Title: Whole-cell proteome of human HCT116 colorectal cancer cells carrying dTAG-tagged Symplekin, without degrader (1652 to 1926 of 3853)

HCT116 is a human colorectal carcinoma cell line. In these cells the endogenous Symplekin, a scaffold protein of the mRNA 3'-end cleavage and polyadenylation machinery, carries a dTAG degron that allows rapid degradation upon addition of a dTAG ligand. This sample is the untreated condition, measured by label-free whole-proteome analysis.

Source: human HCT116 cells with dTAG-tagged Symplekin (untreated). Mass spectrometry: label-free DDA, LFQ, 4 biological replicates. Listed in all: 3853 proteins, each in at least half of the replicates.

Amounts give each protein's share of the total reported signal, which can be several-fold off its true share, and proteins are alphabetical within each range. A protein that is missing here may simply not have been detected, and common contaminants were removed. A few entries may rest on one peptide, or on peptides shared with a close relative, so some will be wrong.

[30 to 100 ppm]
symbol,accession,description
AAAS,Q9NRG9,Aladin
AAMP,Q13685,Angio-associated migratory cell protein
AARSD1,Q9BTE6,Alanyl-tRNA editing protein Aarsd1
ABHD11,Q8NFV4,sn-1-specific diacylglycerol lipase ABHD11
ACAT2,Q9BWD1,"Acetyl-CoA acetyltransferase, cytosolic"
ACO1,P21399,Cytoplasmic aconitate hydratase
ACSL5,Q9ULC5,Long-chain-fatty-acid--CoA ligase 5
ADGRE5,P48960,Adhesion G protein-coupled receptor E5
AIP,O00170,AH receptor-interacting protein
AKAP8,O43823,A-kinase anchor protein 8
AKR1A1,P14550,Aldo-keto reductase family 1 member A1
AKR1B1,P15121,Aldo-keto reductase family 1 member B1
AKR7A2,O43488,Aflatoxin B1 aldehyde reductase member 2
ALDH1B1,P30837,"Aldehyde dehydrogenase X, mitochondrial"
ALDH2,P05091,"Aldehyde dehydrogenase, mitochondrial"
ARFGAP2,Q8N6H7,ADP-ribosylation factor GTPase-activating protein 2
ARL6IP5,O75915,PRA1 family protein 3
ARPC5L,Q9BPX5,Actin-related protein 2/3 complex subunit 5-like protein
ATL2,Q8NHH9,Atlastin-2
ATP1B1,P05026,Sodium/potassium-transporting ATPase subunit beta-1
ATP6V0D1,P61421,V-type proton ATPase subunit d 1
ATP6V1G1,O75348,V-type proton ATPase subunit G 1
BAX,Q07812,Apoptosis regulator BAX
BOP1,Q14137,Ribosome biogenesis protein BOP1
CA2,P00918,Carbonic anhydrase 2
CARHSP1,Q9Y2V2,Calcium-regulated heat-stable protein 1
CARM1,Q86X55,Histone-arginine methyltransferase CARM1
CCNB1,P14635,G2/mitotic-specific cyclin-B1
CD2AP,Q9Y5K6,CD2-associated protein
CDC123,O75794,Translation initiation factor eIF2 assembly protein
CDK9,P50750,Cyclin-dependent kinase 9
CELF1,Q92879,CUGBP Elav-like family member 1
CHD1,O14646,Chromodomain-helicase-DNA-binding protein 1
CIAO2B,Q9Y3D0,Cytosolic iron-sulfur assembly component 2B
CISD2,Q8N5K1,CDGSH iron-sulfur domain-containing protein 2
CLNS1A,P54105,Methylosome subunit pICln
CLPX,O76031,"ATP-dependent clpX-like chaperone, mitochondrial"
CNP,P09543,"2',3'-cyclic-nucleotide 3'-phosphodiesterase"
COMT,P21964,Catechol O-methyltransferase
COPS8,Q99627,COP9 signalosome complex subunit 8
COX15,Q7KZN9,Heme A synthase COX15
CPSF1,Q10570,Cleavage and polyadenylation specificity factor subunit 1
CPSF7,Q8N684,Cleavage and polyadenylation specificity factor subunit 7
CRYZ,Q08257,Quinone oxidoreductase
CSNK1A1,P48729,Casein kinase I isoform alpha
CSTF2,P33240,Cleavage stimulation factor subunit 2
CTBP1,Q13363,C-terminal-binding protein 1
CTSB,P07858,Cathepsin B
CUL2,Q13617,Cullin-2
CWF19L1,Q69YN2,CWF19-like protein 1
CYP51A1,Q16850,Lanosterol 14-alpha demethylase
DCK,P27707,Deoxycytidine kinase
DCP1A,Q9NPI6,mRNA-decapping enzyme 1A
DCTN1,Q14203,Dynactin subunit 1
DECR1,Q16698,"2,4-dienoyl-CoA reductase [(3E)-enoyl-CoA-producing], mitochondrial"
DENR,O43583,Density-regulated protein
DHODH,Q02127,"Dihydroorotate dehydrogenase (quinone), mitochondrial"
DNAJA3,Q96EY1,"DnaJ homolog subfamily A member 3, mitochondrial"
DNAJB4,Q9UDY4,DnaJ homolog subfamily B member 4
DOHH,Q9BU89,Deoxyhypusine hydroxylase
DYNLT1,P63172,Dynein light chain Tctex-type 1
EIF2A,Q9BY44,Eukaryotic translation initiation factor 2A
EML4,Q9HC35,Echinoderm microtubule-associated protein-like 4
EPS15,P42566,Epidermal growth factor receptor substrate 15
FAM120A,Q9NZB2,Constitutive coactivator of PPAR-gamma-like protein 1
FAM98A,Q8NCA5,Protein FAM98A
FASTKD2,Q9NYY8,"FAST kinase domain-containing protein 2, mitochondrial"
FIS1,Q9Y3D6,Mitochondrial fission 1 protein
FKBP5,Q13451,Peptidyl-prolyl cis-trans isomerase FKBP5
FLYWCH2,Q96CP2,FLYWCH family member 2
FN3KRP,Q9HA64,Ketosamine-3-kinase
FTH1,P02794,Ferritin heavy chain
FXR2,P51116,RNA-binding protein FXR2
GADD45GIP1,Q8TAE8,Large ribosomal subunit protein mL64
GALE,Q14376,UDP-glucose 4-epimerase
GALK1,P51570,Galactokinase
GBF1,Q92538,Golgi-specific brefeldin A-resistance guanine nucleotide exchange factor 1
GEMIN4,P57678,Gem-associated protein 4
GET4,Q7L5D6,Golgi to ER traffic protein 4 homolog
GFUS,Q13630,GDP-L-fucose synthase
GNAI3,P08754,Guanine nucleotide-binding protein G(i) subunit alpha-3
GNL3,Q9BVP2,Guanine nucleotide-binding protein-like 3
GNPDA1,P46926,Glucosamine-6-phosphate deaminase 1
GPAT3,Q53EU6,Glycerol-3-phosphate acyltransferase 3
GSTK1,Q9Y2Q3,Glutathione S-transferase kappa 1
GTF2B,Q00403,Transcription initiation factor IIB
GTPBP4,Q9BZE4,GTP-binding protein 4
GYG1,P46976,Glycogenin-1
HBS1L,Q9Y450,HBS1-like protein
HECTD1,Q9ULT8,E3 ubiquitin-protein ligase HECTD1
HEXA,P06865,Beta-hexosaminidase subunit alpha
HIBCH,Q6NVY1,"3-hydroxyisobutyryl-CoA hydrolase, mitochondrial"
HK1,P19367,Hexokinase-1
HNRNPH3,P31942,Heterogeneous nuclear ribonucleoprotein H3
HSD17B11,Q8NBQ5,Estradiol 17-beta-dehydrogenase 11
HTATSF1,O43719,17S U2 SnRNP complex component HTATSF1
IFT25,Q9Y547,Intraflagellar transport protein 25 homolog
IGBP1,P78318,Immunoglobulin-binding protein 1
IMPDH1,P20839,Inosine-5'-monophosphate dehydrogenase 1
JUP,P14923,Junction plakoglobin
LAMB1,P07942,Laminin subunit beta-1
LAMTOR1,Q6IAA8,Ragulator complex protein LAMTOR1
LAMTOR3,Q9UHA4,Ragulator complex protein LAMTOR3
LIMA1,Q9UHB6,LIM domain and actin-binding protein 1
LIN7C/LIN7A,Q9NUP9,Protein lin-7 homolog C
LRRC57,Q8N9N7,Leucine-rich repeat-containing protein 57
LSM1,O15116,U6 snRNA-associated Sm-like protein LSm1
LSR,Q86X29,Lipolysis-stimulated lipoprotein receptor
LYRM7,Q5U5X0,Complex III assembly factor LYRM7
LZIC,Q8WZA0,Protein LZIC
MAPK1IP1L,Q8NDC0,MAPK-interacting and spindle-stabilizing protein-like
MEMO1,Q9Y316,Protein MEMO1
MISP,Q8IVT2,Mitotic interactor and substrate of PLK1
MOV10,Q9HCE1,Helicase MOV-10
MRPL1,Q9BYD6,Large ribosomal subunit protein uL1m
MRPL3,P09001,Large ribosomal subunit protein uL3m
MRPL30,Q8TCC3,Large ribosomal subunit protein uL30m
MRPL37,Q9BZE1,Large ribosomal subunit protein mL37
MRPL39,Q9NYK5,Large ribosomal subunit protein mL39
MRPL43,Q8N983,Large ribosomal subunit protein mL43
MRPL44,Q9H9J2,Large ribosomal subunit protein mL44
MRPL46,Q9H2W6,Large ribosomal subunit protein mL46
MRPL47,Q9HD33,Large ribosomal subunit protein uL29m
MRPL50,Q8N5N7,Large ribosomal subunit protein mL50
MRPS16,Q9Y3D3,Small ribosomal subunit protein bS16m
MRPS17,Q9Y2R5,Small ribosomal subunit protein uS17m
MRPS18B,Q9Y676,Small ribosomal subunit protein mS40
MRPS2,Q9Y399,Small ribosomal subunit protein uS2m
MRPS30,Q9NP92,Large ribosomal subunit protein mL65
MRPS34,P82930,Small ribosomal subunit protein mS34
MRPS35,P82673,Small ribosomal subunit protein mS35
MTCH2,Q9Y6C9,Mitochondrial carrier homolog 2
MTX2,O75431,Metaxin-2
MYH14,Q7Z406,Myosin-14
NAPA,P54920,Alpha-soluble NSF attachment protein
NCDN,Q9UBB6,Neurochondrin
NCK1,P16333,SH2/SH3 adapter protein NCK1
NCKAP1,Q9Y2A7,Nck-associated protein 1
NDUFA2,O43678,NADH dehydrogenase [ubiquinone] 1 alpha subcomplex subunit 2
NDUFA6,P56556,NADH dehydrogenase [ubiquinone] 1 alpha subcomplex subunit 6
NDUFAF4,Q9P032,NADH dehydrogenase [ubiquinone] 1 alpha subcomplex assembly factor 4
NDUFB11,Q9NX14,"NADH dehydrogenase [ubiquinone] 1 beta subcomplex subunit 11, mitochondrial"
NDUFB4,O95168,NADH dehydrogenase [ubiquinone] 1 beta subcomplex subunit 4
NDUFS7,O75251,"NADH dehydrogenase [ubiquinone] iron-sulfur protein 7, mitochondrial"
NDUFS8,O00217,"NADH dehydrogenase [ubiquinone] iron-sulfur protein 8, mitochondrial"
NFILZ,A0A5F9ZHS7,NFIL3 like protein
NHERF2,Q15599,Na(+)/H(+) exchange regulatory cofactor NHE-RF2
NOL11,Q9H8H0,Nucleolar protein 11
NPC2,P61916,NPC intracellular cholesterol transporter 2
NRAS,P01111,GTPase NRas
NRBP1,Q9UHY1,Nuclear receptor-binding protein
NRDC,O43847,Nardilysin
NSDHL,Q15738,"Sterol-4-alpha-carboxylate 3-dehydrogenase, decarboxylating"
NT5C2,P49902,Cytosolic purine 5'-nucleotidase
NUDT1,P36639,Oxidized purine nucleoside triphosphate hydrolase
NUDT2,P50583,Bis(5'-nucleosyl)-tetraphosphatase [asymmetrical]
NUP160,Q12769,Nuclear pore complex protein Nup160
NUP205,Q92621,Nuclear pore complex protein Nup205
NUP210,Q8TEM1,Nuclear pore membrane glycoprotein 210
NUP35,Q8NFH5,Nucleoporin NUP35
NUP43,Q8NFH3,Nucleoporin Nup43
NUP58,Q9BVL2,Nucleoporin p58/p45
NUP85,Q9BW27,Nuclear pore complex protein Nup85
OTUD6B,Q8N6M0,Deubiquitinase OTUD6B
PARP4,Q9UKK3,Protein mono-ADP-ribosyltransferase PARP4
PCID2,Q5JVF3,PCI domain-containing protein 2
PDCL3,Q9H2J4,Phosducin-like protein 3
PDE12,Q6L8Q7,"2',5'-phosphodiesterase 12"
PDLIM1,O00151,PDZ and LIM domain protein 1
PGM1,P36871,Phosphoglucomutase-1
PGP,A6NDG6,Glycerol-3-phosphate phosphatase
PHPT1,Q9NRX4,14 kDa phosphohistidine phosphatase
PI4K2A,Q9BTU6,Phosphatidylinositol 4-kinase type 2-alpha
PIN4,Q9Y237,Peptidyl-prolyl cis-trans isomerase NIMA-interacting 4
PIR,O00625,Pirin
PITPNA,Q00169,Phosphatidylinositol transfer protein alpha isoform
PITRM1,Q5JRX3,"Presequence protease, mitochondrial"
PLPBP,O94903,Pyridoxal phosphate homeostasis protein
PNKD,Q8N490,Probable thioesterase PNKD
PNO1,Q9NRX1,RNA-binding protein PNO1
POLDIP3,Q9BY77,Polymerase delta-interacting protein 3
POLR1G,O15446,DNA-directed RNA polymerase I subunit RPA34
POLR2A,P24928,DNA-directed RNA polymerase II subunit RPB1
POLR2L,P62875,"DNA-directed RNA polymerases I, II, and III subunit RPABC5"
POLRMT,O00411,"DNA-directed RNA polymerase, mitochondrial"
POMP,Q9Y244,Proteasome maturation protein
PPFIBP1,Q86W92,Liprin-beta-1
PPIL3,Q9H2H8,Peptidyl-prolyl cis-trans isomerase-like 3
PPP1R10,Q96QC0,Serine/threonine-protein phosphatase 1 regulatory subunit 10
PPP1R12A,O14974,Protein phosphatase 1 regulatory subunit 12A
PPP1R7,Q15435,Protein phosphatase 1 regulatory subunit 7
PPP2R5D,Q14738,Serine/threonine-protein phosphatase 2A 56 kDa regulatory subunit delta isoform
PPP4R2,Q9NY27,Serine/threonine-protein phosphatase 4 regulatory subunit 2
PRPF31,Q8WWY3,U4/U6 small nuclear ribonucleoprotein Prp31
PRPSAP2,O60256,Phosphoribosyl pyrophosphate synthase-associated protein 2
PRRC1,Q96M27,Protein PRRC1
PRRC2C,Q9Y520,Protein PRRC2C
PSMD10,O75832,26S proteasome non-ATPase regulatory subunit 10
PSMG1,O95456,Proteasome assembly chaperone 1
PSPH,P78330,Phosphoserine phosphatase
PTCD3,Q96EY7,Small ribosomal subunit protein mS39
PYM1,Q9BRP8,Partner of Y14 and mago
RANBP3,Q9H6Z4,Ran-binding protein 3
RANBP9,Q96S59,Ran-binding protein 9
RAP1GDS1,P52306,Rap1 GTPase-GDP dissociation stimulator 1
RBM12,Q9NTZ6,RNA-binding protein 12
RECQL,P46063,ATP-dependent DNA helicase Q1
REXO2,Q9Y3B8,"Oligoribonuclease, mitochondrial"
RGS10,O43665,Regulator of G-protein signaling 10
RNGTT,O60942,mRNA-capping enzyme
RPRD1A,Q96P16,Regulation of nuclear pre-mRNA domain-containing protein 1A
RPRD1B,Q9NQG5,Regulation of nuclear pre-mRNA domain-containing protein 1B
RPS6KA1,Q15418,Ribosomal protein S6 kinase alpha-1
RRAS,P10301,Ras-related protein R-Ras
RRAS2,P62070,Ras-related protein R-Ras2
RRP12,Q5JTH9,RRP12-like protein
RTN1,Q16799,Reticulon-1
SAMM50,Q9Y512,Sorting and assembly machinery component 50 homolog
SART1,O43290,U4/U6.U5 tri-snRNP-associated protein 1
SCAMP2,O15127,Secretory carrier-associated membrane protein 2
SCAMP3,O14828,Secretory carrier-associated membrane protein 3
SCFD1,Q8WVM8,Sec1 family domain-containing protein 1
SCO2,O43819,"Protein SCO2 homolog, mitochondrial"
SCYL1,Q96KG9,N-terminal kinase-like protein
SDHB,P21912,"Succinate dehydrogenase [ubiquinone] iron-sulfur subunit, mitochondrial"
SEC24C,P53992,Protein transport protein Sec24C
SEC31A,O94979,Protein transport protein Sec31A
SEH1L,Q96EE3,Nucleoporin SEH1
SEPHS1,P49903,"Selenide, water dikinase 1"
SF3B6,Q9Y3B4,Splicing factor 3B subunit 6
SH3KBP1,Q96B97,SH3 domain-containing kinase-binding protein 1
SKIC8,Q9GZS3,Superkiller complex protein 8
SLC39A14,Q15043,Metal cation symporter ZIP14
SMARCB1,Q12824,SWI/SNF-related matrix-associated actin-dependent regulator of chromatin subfamily B member 1
SMARCE1,Q969G3,SWI/SNF-related matrix-associated actin-dependent regulator of chromatin subfamily E member 1
SMC4,Q9NTJ3,Structural maintenance of chromosomes protein 4
SNW1,Q13573,SNW domain-containing protein 1
SNX6,Q9UNH7,Sorting nexin-6
SRP19,P09132,Signal recognition particle 19 kDa protein
SRP54,P61011,Signal recognition particle subunit SRP54
SRXN1,Q9BYN0,Sulfiredoxin-1
STRN3,Q13033,Striatin-3
STUB1,Q9UNE7,E3 ubiquitin-protein ligase CHIP
SYAP1,Q96A49,Synapse-associated protein 1
SYNGR2,O43760,Synaptogyrin-2
TAF15,Q92804,TATA-binding protein-associated factor 2N
TBL2,Q9Y4P3,Transducin beta-like protein 2
TCERG1,O14776,Transcription elongation regulator 1
TFAM,Q00059,"Transcription factor A, mitochondrial"
TIMM23/TIMM23B,O14925,Mitochondrial import inner membrane translocase subunit Tim23
TIMM8A,O60220,Mitochondrial import inner membrane translocase subunit Tim8 A
TJP1,Q07157,Tight junction protein 1
TMCO1,Q9UM00,Calcium load-activated calcium channel
TMED3,Q9Y3Q3,Transmembrane emp24 domain-containing protein 3
TMEM192,Q8IY95,Transmembrane protein 192
TMEM214,Q6NUQ4,Transmembrane protein 214
TRA2B,P62995,Transformer-2 protein homolog beta
TSC22D1,Q15714,TSC22 domain family protein 1
TST,Q16762,Thiosulfate sulfurtransferase
TTC1,Q99614,Tetratricopeptide repeat protein 1
TTC4,O95801,Tetratricopeptide repeat protein 4
TYMP,P19971,Thymidine phosphorylase
UBE2E2/UBE2E3/UBE2E1,Q96LR5,Ubiquitin-conjugating enzyme E2 E2
UBQLN2,Q9UHD9,Ubiquilin-2
UBXN4,Q92575,UBX domain-containing protein 4
UCHL3,P15374,Ubiquitin carboxyl-terminal hydrolase isozyme L3
URM1,Q9BTM9,Ubiquitin-related modifier 1
VASP,P50552,Vasodilator-stimulated phosphoprotein
VRK1,Q99986,Serine/threonine-protein kinase VRK1
WBP2,Q969T9,WW domain-binding protein 2
WDR12,Q9GZL7,Ribosome biogenesis protein WDR12
XRCC4,Q13426,DNA repair protein XRCC4
YY1/YY2,P25490,Transcriptional repressor protein YY1
ZFAND1,Q8TCF1,AN1-type zinc finger protein 1
ZNF185,O15231,Zinc finger protein 185